== Labeo rohita ROHU_031283 Glutamate dehydrogenase (NAD(P)(+)) [A0A498LR99] ==

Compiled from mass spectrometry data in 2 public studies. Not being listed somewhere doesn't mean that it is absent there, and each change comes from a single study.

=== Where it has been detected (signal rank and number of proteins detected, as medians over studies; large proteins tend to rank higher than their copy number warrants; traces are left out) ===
* kidney; rank 40 of 820 (1 study)
* kidney (Labeo rohita with Edwardsiella tarda); rank 77 of 660 (1 study)
* intestine; rank 210 of 2000 (1 study)